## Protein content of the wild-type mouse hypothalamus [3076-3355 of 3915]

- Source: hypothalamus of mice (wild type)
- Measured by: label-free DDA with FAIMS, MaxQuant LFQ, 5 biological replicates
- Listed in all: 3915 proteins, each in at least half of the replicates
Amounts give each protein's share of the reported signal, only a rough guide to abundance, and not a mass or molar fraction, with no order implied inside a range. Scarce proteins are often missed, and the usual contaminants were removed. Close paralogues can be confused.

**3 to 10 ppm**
gene,description
1600014C10Rik,Protein C19orf12 homolog
Aacs,Acetoacetyl-CoA synthetase
Aamp,Angio-associated migratory cell protein
Abcb1a,ATP-dependent translocase ABCB1
Abcg2,Broad substrate specificity ATP-binding cassette transporter ABCG2
Ak2,"Adenylate kinase 2, mitochondrial"
Akap10,"A-kinase anchor protein 10, mitochondrial"
Als2,Alsin
Arfgap2,ADP-ribosylation factor GTPase-activating protein 2
Arhgap12,Rho GTPase-activating protein 12
Arhgef11,Rho guanine nucleotide exchange factor 11
Arih1,E3 ubiquitin-protein ligase ARIH1
Atg5,Autophagy protein 5
Atp8a2,Phospholipid-transporting ATPase IB
Atxn2,Ataxin-2
B3gat3,Galactosylgalactosylxylosylprotein 3-beta-glucuronosyltransferase 3
Bckdk,Branched-chain alpha-ketoacid dehydrogenase kinase
Begain,Brain-enriched guanylate kinase-associated protein
Bicd2,Protein bicaudal D homolog 2
Brinp1,BMP/retinoic acid-inducible neural-specific protein 1
Brox,BRO1 domain-containing protein BROX
C1qtnf4,Complement C1q tumor necrosis factor-related protein 4
C2cd5,C2 domain-containing protein 5
C9orf72,Guanine nucleotide exchange factor C9orf72 homolog
Cab39l,Calcium-binding protein 39-like
Camk2n2/Camk2n1,Calcium/calmodulin-dependent protein kinase II inhibitor 2
Camlg,Guided entry of tail-anchored proteins factor CAMLG
Cbx1,Chromobox protein homolog 1
Cc2d1b,Coiled-coil and C2 domain-containing protein 1B
Ccdc91,Coiled-coil domain-containing protein 91
Ccdc92,Coiled-coil domain-containing protein 92
Ccs,Copper chaperone for superoxide dismutase
Cd99l2,CD99 antigen-like protein 2
Cdc16,Cell division cycle protein 16 homolog
Cdc5l,Cell division cycle 5-like protein
Cfap36,Cilia- and flagella-associated protein 36
Cfdp1,Craniofacial development protein 1
Clec2l,C-type lectin domain family 2 member L
Clic1,Chloride intracellular channel protein 1
Clpb,Mitochondrial disaggregase
Clpx,"ATP-dependent clpX-like chaperone, mitochondrial"
Cmip,C-Maf-inducing protein
Cmtr1,Cap-specific mRNA (nucleoside-2'-O-)-methyltransferase 1
Cntn4,Contactin-4
Copz1,Coatomer subunit zeta-1
Cpm,Carboxypeptidase M
Cpne7,Copine-7
Cryl1,Lambda-crystallin homolog
Cryzl1,Quinone oxidoreductase-like protein 1
Csnk1d,Casein kinase I isoform delta
Ctif,CBP80/20-dependent translation initiation factor
Ctsz,Cathepsin Z
Cybc1,Cytochrome b-245 chaperone 1
Cyp2j9,unspecific monooxygenase
Cyth1,Cytohesin-1
D430041D05Rik,RIKEN cDNA D430041D05 gene
Dazap1,DAZ-associated protein 1
Ddah2,Putative hydrolase DDAH2
Ddhd1,Phospholipase DDHD1
Ddx19a,ATP-dependent RNA helicase DDX19A
Ddx42,ATP-dependent RNA helicase DDX42
Ddx46,Probable ATP-dependent RNA helicase DDX46
Dhrs7,Dehydrogenase/reductase SDR family member 7
Diras1,GTP-binding protein Di-Ras1
Dlk1,Protein delta homolog 1
Dmwd,Dystrophia myotonica WD repeat-containing protein
Dnajb1,DnaJ homolog subfamily B member 1
Dnajc10,DnaJ homolog subfamily C member 10
Ecel1,Endothelin-converting enzyme-like 1
Edf1,Endothelial differentiation-related factor 1
Efnb1,Ephrin-B1
Eif3d,Eukaryotic translation initiation factor 3 subunit D
Elp4,Elongator complex protein 4
Emc3,ER membrane protein complex subunit 3
Emc6,ER membrane protein complex subunit 6
Eml4,Echinoderm microtubule-associated protein-like 4
Epb41,Protein 4.1
Ephb2,Ephrin type-B receptor 2
Erc1,ELKS/Rab6-interacting/CAST family member 1
Erlec1,Endoplasmic reticulum lectin 1
Esyt1,Extended synaptotagmin-1
Extl2,Exostosin-like 2
F2,Prothrombin
Fbxo3,F-box only protein 3
Fmn2,Formin-2
Frs3,Fibroblast growth factor receptor substrate 3
Gabra3,Gamma-aminobutyric acid receptor subunit alpha-3
Gabrb2,Gamma-aminobutyric acid receptor subunit beta-2
Gbf1,Golgi-specific brefeldin A-resistance guanine nucleotide exchange factor 1
Gcc2,GRIP and coiled-coil domain-containing protein 2
Ggact,Gamma-glutamylaminecyclotransferase
Gjc2,Gap junction gamma-2 protein
Gpx3,Glutathione peroxidase 3
Grk6,G protein-coupled receptor kinase 6
Gskip,GSK3B-interacting protein
Gys1,"Glycogen [starch] synthase, muscle"
Hdac4,Histone deacetylase 4
Hddc2,5'-deoxynucleotidase HDDC2
Hecw2,E3 ubiquitin-protein ligase HECW2
Hexa,Beta-hexosaminidase subunit alpha
Hip1,Huntingtin-interacting protein 1
Homer2,Homer protein homolog 2
Igbp1,Immunoglobulin-binding protein 1
Igkc,Immunoglobulin kappa constant
Ilkap,Integrin-linked kinase-associated serine/threonine phosphatase 2C
Itgav,Integrin alpha-V
Itih4,"Inter alpha-trypsin inhibitor, heavy chain 4"
Jup,Junction plakoglobin
Kalrn,Kalirin
Katnb1,Katanin p80 WD40 repeat-containing subunit B1
Kcna6,Potassium voltage-gated channel subfamily A member 6
Kcnc1,Voltage-gated potassium channel KCNC1
Klhl22,Kelch-like protein 22
Kndc1,Kinase non-catalytic C-lobe domain-containing protein 1
Lama1,Laminin subunit alpha-1
Lamtor5,Ragulator complex protein LAMTOR5
Lbhd2,LBH domain containing 2
Limk1,LIM domain kinase 1
Lman2l,VIP36-like protein
Lpgat1,Acyl-CoA:lysophosphatidylglycerol acyltransferase 1
Lrrc8c,Volume-regulated anion channel subunit LRRC8C
Luc7l3,Luc7-like protein 3
Luzp2,Leucine zipper protein 2
Mark4,MAP/microtubule affinity-regulating kinase 4
Mcrip1,Mapk-regulated corepressor-interacting protein 1
Mrpl15,Large ribosomal subunit protein uL15m
Mrpl28,Large ribosomal subunit protein bL28m
Mrpl46,Large ribosomal subunit protein mL46
Mrps26,Small ribosomal subunit protein mS26
Mrps9,Small ribosomal subunit protein uS9m
Myl9,Myosin regulatory light polypeptide 9
Nav1,Neuron navigator 1
Ncoa7,Nuclear receptor coactivator 7
Ncstn,Nicastrin
Ndufaf1,"Complex I intermediate-associated protein 30, mitochondrial"
Ndufaf4,NADH dehydrogenase [ubiquinone] 1 alpha subcomplex assembly factor 4
Nek7,Serine/threonine-protein kinase Nek7
Nek9,Serine/threonine-protein kinase Nek9
Nlgn1,Neuroligin-1
Nqo1,NAD(P)H dehydrogenase [quinone] 1
Nrsn1,Neurensin-1
Nt5c3b,7-methylguanosine phosphate-specific 5'-nucleotidase
Ntrk3,NT-3 growth factor receptor
Nub1,NEDD8 ultimate buster 1
Nubpl,Iron-sulfur cluster transfer protein NUBPL
Nucb2,Nucleobindin-2
Nudcd2,NudC domain-containing protein 2
Numb,Protein numb homolog
Nup205,Nucleoporin 205
Ogfod1,Prolyl 3-hydroxylase OGFOD1
Ogfrl1,Opioid growth factor receptor-like protein 1
Olfm1,Noelin
Osbpl11,Oxysterol-binding protein-related protein 11
Osbpl9,Oxysterol-binding protein-related protein 9
Osgep,tRNA N6-adenosine threonylcarbamoyltransferase
Ostf1,Osteoclast-stimulating factor 1
Otud7b,OTU domain-containing protein 7B
P33monox,Putative monooxygenase p33MONOX
Pank4,4'-phosphopantetheine phosphatase
Pcbd2,Pterin-4-alpha-carbinolamine dehydratase 2
Pcdh7,Protocadherin 7
Pdyn,Proenkephalin-B
Pex14,Peroxisomal membrane protein PEX14
Pgbd5,PiggyBac transposable element-derived protein 5
Pick1,Galectin
Pik3c3,Phosphatidylinositol 3-kinase catalytic subunit type 3
Pin4,Peptidyl-prolyl cis-trans isomerase NIMA-interacting 4
Pja1,E3 ubiquitin-protein ligase Praja-1
Pja2,E3 ubiquitin-protein ligase Praja-2
Plekha6,Pleckstrin homology domain-containing family A member 6
Plrg1,Pleiotropic regulator 1
Pmpcb,Mitochondrial-processing peptidase subunit beta
Pnkd,Probable thioesterase PNKD
Pnoc,Prepronociceptin
Pomc,Pro-opiomelanocortin
Ppat,Amidophosphoribosyltransferase
Ppfia1,Ppfia1 protein
Ppip5k1,Inositol hexakisphosphate and diphosphoinositol-pentakisphosphate kinase 1
Ppp1r3f,Protein phosphatase 1 regulatory subunit 3F
Ppp2r5a,Serine/threonine-protein phosphatase 2A 56 kDa regulatory subunit alpha isoform
Ppp2r5b,Serine/threonine-protein phosphatase 2A 56 kDa regulatory subunit beta isoform
Ppp4c,Serine/threonine-protein phosphatase 4 catalytic subunit
Prkaa1,5'-AMP-activated protein kinase catalytic subunit alpha-1
Prmt5,Protein arginine N-methyltransferase 5
Prpf6,Pre-mRNA-processing factor 6
Prph,Peripherin
Prr36,Proline rich 36
Prrc2a,Protein PRRC2A
Psme3,Proteasome activator complex subunit 3
Ptprg,Receptor-type tyrosine-protein phosphatase gamma
Pym1,Partner of Y14 and mago
Rab11fip2,Rab11 family-interacting protein 2
Rab27a,Ras-related protein Rab-27A
Rabep2,Rab GTPase-binding effector protein 2
Ranbp6,Ran-binding protein 6
Rasal2,RAS protein activator like 2
Rbck1,RanBP-type and C3HC4-type zinc finger-containing protein 1
Rbm12,RNA-binding protein 12
Rbm25,RNA-binding protein 25
Rbm8a,RNA-binding protein 8A
Rcan1,Calcipressin-1
Rftn1,Raftlin
Rhof,Rho-related GTP-binding protein RhoF
Rhot2,Mitochondrial Rho GTPase 2
Ripor1,Rho family-interacting cell polarization regulator 1
Rnf25,E3 ubiquitin-protein ligase RNF25
Rnf7,RING-box protein 2
Rnps1,RNA-binding protein with serine-rich domain 1
Rpl37a,Large ribosomal subunit protein eL43
RtcA,RNA 3'-terminal phosphate cyclase
Sars2,"Serine--tRNA ligase, mitochondrial"
Sart1,U4/U6.U5 tri-snRNP-associated protein 1
Scamp2,Secretory carrier-associated membrane protein 2
Scfd2,Sec1 family domain-containing protein 2
Sco1,"Protein SCO1 homolog, mitochondrial"
Scrg1,Scrapie-responsive protein 1
Scrib,Protein scribble homolog
Sdf4,45 kDa calcium-binding protein
Sec16a,Protein transport protein Sec16A
Selenom,Selenoprotein M
Serpinh1,Serpin H1
Sez6l,Seizure 6-like protein
Shank1,SH3 and multiple ankyrin repeat domains protein 1
Skic3,Superkiller complex protein 3
Slc4a8,Electroneutral sodium bicarbonate exchanger 1
Slc7a8,Large neutral amino acids transporter small subunit 2
Slmap,Sarcolemmal membrane-associated protein
Smad2/Smad3,Mothers against decapentaplegic homolog 2
Smarcd1,SWI/SNF-related matrix-associated actin-dependent regulator of chromatin subfamily D member 1
Smarce1,SWI/SNF-related matrix-associated actin-dependent regulator of chromatin subfamily E member 1
Snrk,SNF-related serine/threonine-protein kinase
Snrpd1,Small nuclear ribonucleoprotein Sm D1
Sntb1,Beta-1-syntrophin
Snx17,Sorting nexin-17
Son,Protein SON
Spon1,Spondin-1
Spryd7,SPRY domain-containing protein 7
Sqor,"Sulfide:quinone oxidoreductase, mitochondrial"
Ssbp1,"Single-stranded DNA-binding protein, mitochondrial"
Stambp,STAM-binding protein
Strip1,Striatin-interacting protein 1
Stum,Protein stum homolog
Stx18,Syntaxin-18
Stx4,Syntaxin-4
Supt16h,FACT complex subunit SPT16
Supv3l1,"ATP-dependent RNA helicase SUPV3L1, mitochondrial"
Syt6,Synaptotagmin-6
Tbc1d17,TBC1 domain family member 17
Tbcc,Tubulin-specific chaperone C
Tenm1,Teneurin-1
Them6,Protein THEM6
Thyn1,Thymocyte nuclear protein 1
Timm10b,Mitochondrial import inner membrane translocase subunit Tim10 B
Tk2,"Thymidine kinase 2, mitochondrial"
Tle5,TLE family member 5
Tmem263,Transmembrane protein 263
Tnfrsf21,Tumor necrosis factor receptor superfamily member 21
Top1,DNA topoisomerase 1
Top2b,DNA topoisomerase 2-beta
Tor1aip1,Torsin-1A-interacting protein 1
Trappc4,Trafficking protein particle complex subunit 4
Trappc5,Trafficking protein particle complex subunit 5
Ttbk2,Tau-tubulin kinase 2
Ublcp1,Ubiquitin-like domain-containing CTD phosphatase 1
Ubp1,Upstream-binding protein 1
Ufsp2,Ufm1-specific protease 2
Usp8,Ubiquitin carboxyl-terminal hydrolase 8
Vcam1,Vascular cell adhesion protein 1
Wars2,"Tryptophan--tRNA ligase, mitochondrial"
Washc4,WASH complex subunit 4
Wdr6,tRNA (34-2'-O)-methyltransferase regulator WDR6
Wipi2,WD repeat domain phosphoinositide-interacting protein 2
Wrnip1,ATPase WRNIP1
Ylpm1,YLP motif-containing protein 1
Zdhhc20,Palmitoyltransferase ZDHHC20
Zdhhc5,Palmitoyltransferase ZDHHC5
Zfyve1,Zinc finger FYVE domain-containing protein 1
Znf512,Zinc finger protein 512
Znf638,Zinc finger protein 638
Zpr1,Zinc finger protein ZPR1